## Oryza sativa LOC_Os03g20520, Serologically defined breast cancer antigen NY-BR-84, putative, expressed

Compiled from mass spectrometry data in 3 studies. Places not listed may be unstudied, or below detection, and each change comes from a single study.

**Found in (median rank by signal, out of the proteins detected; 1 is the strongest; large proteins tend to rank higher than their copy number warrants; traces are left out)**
- leaf (Oryza sativa with Magnaporthe oryzae) [rank 910 of 2300 (1 study)]
- anther [rank 860 of 1700 (1 study)]
- leaf [rank 2400 of 5200 (2 studies, 1300 to 3600)]